# Ccar1 – Cell division cycle and apoptosis regulator protein 1, Mus musculus [Q8CH18] (entries 1 to 188 of 376)

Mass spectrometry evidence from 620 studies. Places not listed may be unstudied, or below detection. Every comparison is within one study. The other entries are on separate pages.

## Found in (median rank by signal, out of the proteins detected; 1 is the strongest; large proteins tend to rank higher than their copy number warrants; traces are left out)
AML cells	no. 340 of 5600 (1 study)
NSC-34 cells	no. 380 of 6300 (1 study)
Hoxb8 progenitor cells	no. 330 of 4800 (1 study)
colon epithelium (Mus musculus with Citrobacter rodentium)	no. 380 of 6300 (1 study)
lymph node T cells	no. 410 of 7000 (1 study)
ML-1 cells	no. 420 of 7000 (1 study)
inhibitory forebrain neurons	no. 320 of 3800 (1 study)
embryo head	no. 470 of 7400 (1 study)
B cells	no. 450 of 6000 (3 studies, 240 to 540)
dorsal root ganglion macrophages	no. 280 of 1900 (1 study)
neocortex	no. 460 of 5100 (1 study)
MH22a cells	no. 530 of 6300 (1 study)
Hoxb8-derived neutrophils	no. 430 of 3900 (1 study)
induced regulatory T cells	no. 420 of 3800 (1 study)
blood basophils	no. 440 of 3700 (1 study)
spleen B cells	no. 580 of 5900 (2 studies, 560 to 600)
forebrain	no. 670 of 7600 (1 study)
T cells	no. 640 of 6100 (3 studies, 420 to 1100)
N9 microglia	no. 680 of 6300 (1 study)
GT1-7 cells	no. 570 of 4200 (1 study)
naive CD4+ T cells	no. 520 of 3500 (4 studies, 380 to 1300)
naive CD8+ T cells	no. 620 of 4700 (2 studies, 510 to 720)
dentate gyrus granule cell layer	no. 550 of 3700 (1 study)
mIMCD-3 cells	no. 650 of 5100 (2 studies, 620 to 680)
pancreatic cancer cells	no. 780 of 7100 (1 study)
CD4+ T cells	no. 740 of 6100 (9 studies, middle half 680 to 760)
spermatocytes	no. 820 of 7000 (1 study)
activated B cells	no. 890 of 7800 (2 studies, 740 to 1000)
fibroblasts	no. 820 of 6400 (2 studies, 670 to 960)
anterior presomitic mesoderm	no. 900 of 7500 (1 study)
somites	no. 910 of 7500 (1 study)
Neuro-2a cells	no. 880 of 6900 (3 studies, 590 to 1400)
B16-F10 cells	no. 920 of 7400 (1 study)
posterior presomitic mesoderm	no. 940 of 7400 (1 study)
spleen T cells	no. 640 of 3300 (1 study)
Th17 cells	no. 750 of 4600 (2 studies, 200 to 1300)
LLC cells	no. 820 of 5500 (1 study)
cortical astrocytes	no. 900 of 6500 (1 study)
marginal zone B cells	no. 790 of 4900 (1 study)
Th2 cells	no. 960 of 7200 (2 studies, 920 to 1000)
round spermatids	no. 890 of 6100 (2 studies, 450 to 1300)
splenic marginal zone B cells	no. 800 of 4900 (1 study)
MEF cells	no. 820 of 5100 (1 study)
neural stem cells	no. 690 of 3600 (4 studies, 490 to 910)
cancer-associated fibroblasts	no. 860 of 5500 (1 study)
preMegE bone marrow progenitors	no. 760 of 4200 (1 study)
spinal cord stem cell cultures	no. 830 of 4900 (1 study)
bone marrow pro/pre-B cells	no. 770 of 4200 (1 study)
E0771 cells	no. 920 of 6000 (1 study)
lung fibroblasts	no. 1000 of 7100 (1 study)
activated splenocytes	no. 850 of 5000 (1 study)
leukemia stem cells	no. 940 of 6100 (2 studies, 710 to 1200)
spinal cord neural stem cells	no. 880 of 5400 (1 study)
blood progenitor cells	no. 1100 of 8300 (1 study)
Pfa1 cells	no. 780 of 4100 (1 study)
embryonic cerebral cortex	no. 970 of 6200 (2 studies, 970 to 980)
BV-2 cells	no. 970 of 6100 (4 studies, 660 to 2700)
microglia	no. 970 of 6000 (9 studies, middle half 880 to 1100)
neural retina	no. 1000 of 6200 (2 studies, 970 to 1000)
cortical neurons	no. 950 of 5500 (7 studies, 360 to 2300)
LM3 cells	no. 980 of 5800 (1 study)
KP-1 cells	no. 780 of 3600 (1 study)
intestinal epithelial cells	no. 1100 of 7300 (1 study)
MPC3 cells	no. 660 of 2500 (1 study)
Ba/F3 cells	no. 940 of 4900 (3 studies, 330 to 1100)
forebrain excitatory neurons	no. 920 of 4700 (1 study)
alveolar type 2 cells	no. 830 of 3700 (1 study)
hepatoma cells	no. 1300 of 8600 (1 study)
colon epithelial cells	no. 940 of 4700 (5 studies, 710 to 1700)
MutuDC cells	no. 1100 of 6400 (1 study)
muscle stem cells	no. 1100 of 5900 (2 studies, 820 to 1300)
B16 cells	no. 1000 of 5600 (1 study)
embryo	no. 1100 of 5700 (1 study)
head	no. 1100 of 5800 (1 study)
neural progenitor cells	no. 980 of 4600 (2 studies, 870 to 1100)
pluripotent stem cells	no. 1200 of 7000 (1 study)
mast cells	no. 1200 of 6600 (1 study)
lineage-negative bone marrow cells	no. 920 of 4000 (1 study)
kidney medullary cells	no. 950 of 4200 (1 study)
glomerular endothelial cells	no. 930 of 4000 (1 study)
rod photoreceptors	no. 480 of 1100 (1 study)
dendritic cells	no. 350 of 560 (1 study)
CD8+ T cells	no. 1200 of 6500 (15 studies, middle half 920 to 1400)
CGR8 cells	no. 1200 of 6000 (1 study)
cytotoxic T cells	no. 1200 of 6600 (5 studies, 1100 to 1400)
KPK cells	no. 910 of 3700 (1 study)
primary myoblasts	no. 1100 of 5000 (2 studies, 730 to 1400)
cortical neurons (Mus musculus with West Nile virus)	no. 1000 of 4800 (1 study)
intestinal crypts	no. 920 of 3800 (2 studies, 860 to 980)
calvarial osteoblasts	no. 1100 of 4800 (1 study)
preCFU-E bone marrow progenitors	no. 1000 of 4400 (1 study)
spermatogonia	no. 1200 of 5900 (2 studies, 1000 to 1300)
MIN6 cells	no. 1100 of 5600 (2 studies, 860 to 1400)
peritoneal mast cells	no. 1000 of 4700 (1 study)
retina	no. 940 of 3800 (14 studies, middle half 660 to 1400)
ileum	no. 1200 of 6100 (1 study)
embryonic stem cells	no. 1100 of 4900 (26 studies, middle half 840 to 1300)
distal colon	no. 1200 of 6000 (1 study)
diaphragm	no. 1200 of 6100 (1 study)
C2C12 cells	no. 1200 of 6100 (2 studies, 1000 to 1400)
mesangial cells	no. 930 of 3500 (1 study)
hematopoietic stem cells	no. 1100 of 5100 (2 studies, 990 to 1300)
skin fibroblasts	no. 1200 of 5400 (1 study)
NCU10K cells	no. 970 of 3600 (1 study)
liver endothelial cells	no. 1000 of 4100 (1 study)
ovary	no. 1400 of 6900 (2 studies, 1300 to 1500)
peritoneal exudate cells	no. 1100 of 4700 (1 study)
proximal colon	no. 1300 of 5900 (1 study)
bone marrow monocytes	no. 1100 of 4100 (1 study)
cortical GFP-negative cells	no. 1000 of 3900 (2 studies, 970 to 1100)
iKras PDAC cells	no. 1200 of 5100 (1 study)
RAW264.7 cells	no. 1200 of 5100 (4 studies, 840 to 1300)
gastruloids	no. 1200 of 5000 (1 study)
thymus	no. 1500 of 7800 (3 studies, 1200 to 2000)
embryonic fibroblasts	no. 1200 of 4800 (26 studies, middle half 970 to 1800)
IMG microglial cells	no. 1500 of 7700 (2 studies, 1300 to 1700)
J774A.1 cells	no. 1300 of 5900 (1 study)
pre-B cells	no. 940 of 3000 (2 studies, 890 to 990)
lung neutrophils	no. 1100 of 4000 (2 studies, 960 to 1200)
glomeruli	no. 1700 of 9700 (1 study)
spinal cord macrophages	no. 1600 of 8400 (1 study)
natural killer cells	no. 1200 of 4600 (2 studies, 730 to 1600)
CT26 cells	no. 800 of 2100 (1 study)
blastocyst	no. 1200 of 4400 (3 studies, 600 to 1400)
TtT/GF cells	no. 780 of 2000 (1 study)
pancreatic epithelial cells	no. 1300 of 5400 (1 study)
BMA3.1A7 cells	no. 1400 of 5500 (1 study)
Y1 cells	no. 1100 of 3400 (1 study)
Hoxb8-FL cells	no. 940 of 2600 (1 study)
cardiac outflow tract	no. 1500 of 6200 (1 study)
podocytes	no. 1400 of 5500 (2 studies, 1000 to 1700)
kidney glomerulus	no. 1700 of 8800 (1 study)
intestinal organoids	no. 1300 of 4600 (3 studies, 1100 to 1500)
bone marrow inflammatory monocytes	no. 1500 of 6700 (1 study)
preosteoclasts	no. 1400 of 5600 (1 study)
synovial fluid cells	no. 1100 of 3100 (1 study)
cortical thymic epithelial cells	no. 1000 of 2900 (1 study)
lung tumor	no. 1400 of 5000 (2 studies, 740 to 2000)
neuroblastoma tumor	no. 1800 of 8200 (2 studies, 1700 to 1900)
spleen	no. 1600 of 6300 (12 studies, middle half 1300 to 1800)
bone marrow-derived macrophages	no. 1500 of 5600 (10 studies, middle half 1200 to 1900)
liver sinusoidal endothelial cells	no. 1600 of 6500 (1 study)
bone marrow	no. 1300 of 4400 (4 studies, 280 to 1600)
CLU177 cells	no. 1300 of 4100 (1 study)
bEnd.3 cells	no. 1500 of 5300 (2 studies, 1000 to 1900)
NIH-3T3 cells	no. 1400 of 4900 (7 studies, 910 to 1600)
activated CD4+ T cells	no. 1400 of 4600 (2 studies, 1200 to 1500)
intestine	no. 1600 of 6000 (4 studies, 1300 to 1900)
cerebellum	no. 1500 of 5500 (9 studies, middle half 1200 to 2000)
Paneth cells (Mus musculus with Salmonella enterica)	no. 1400 of 4600 (1 study)
lung adenocarcinoma cells	no. 1600 of 5500 (1 study)
hematopoietic progenitor cells	no. 1700 of 6600 (1 study)
femur	no. 1700 of 6200 (1 study)
pancreatic islets	no. 1600 of 5900 (5 studies, 1300 to 2300)
brain endothelial cells	no. 1400 of 4300 (5 studies, 1200 to 2100)
glomerulus	no. 1500 of 5100 (4 studies, 1200 to 2600)
jejunum	no. 1600 of 5400 (3 studies, 1400 to 1600)
Paneth cells	no. 1400 of 4600 (1 study)
small intestine epithelium	no. 1400 of 4200 (2 studies, 1200 to 1600)
testis	no. 1500 of 5200 (9 studies, middle half 1300 to 1900)
tenocytes	no. 1700 of 6200 (1 study)
sublingual gland	no. 1400 of 3900 (1 study)
hippocampal CA pyramidal cell layer	no. 1300 of 3800 (1 study)
T-cell blasts	no. 1400 of 4100 (1 study)
bone marrow neutrophils	no. 1400 of 4000 (3 studies, 1200 to 1700)
hippocampal neurons	no. 2000 of 7300 (2 studies, 1900 to 2000)
3T3-L1 adipocytes	no. 1300 of 3000 (1 study)
cortical projection neurons	no. 880 of 1400 (1 study)
astrocytes	no. 1900 of 6800 (2 studies, 1500 to 2300)
mammary tumor cells	no. 1200 of 2800 (2 studies, 1200 to 1300)
osteoclasts	no. 1400 of 3400 (1 study)
pelvis	no. 1900 of 6100 (1 study)
quadriceps muscle	no. 1300 of 3100 (1 study)
large intestine	no. 2000 of 7300 (1 study)
AML12 cells	no. 1500 of 4100 (3 studies, 770 to 1700)
C2C12 myotubes	no. 1800 of 5400 (2 studies, 1700 to 1900)
Hepa 1-6 cells	no. 1900 of 6100 (2 studies, 1300 to 2500)
hepatocytes	no. 1800 of 5300 (4 studies, 1100 to 2200)
lung	no. 1900 of 6000 (16 studies, middle half 1300 to 2600)
small intestine	no. 1900 of 6000 (2 studies, 1800 to 2000)
EpH4 cells	no. 1100 of 1800 (1 study)
forearm bone	no. 2000 of 6400 (1 study)
kidney	no. 1900 of 5700 (21 studies, middle half 1400 to 2300)
cerebral cortex	no. 2000 of 6500 (10 studies, middle half 1400 to 2900)
submandibular gland	no. 1600 of 3900 (1 study)
reprogrammed hepatocytes	no. 1600 of 3800 (1 study)
LSK hematopoietic stem and progenitor cells	no. 980 of 1500 (1 study)
macrophages	no. 1900 of 5500 (2 studies, 1500 to 2200)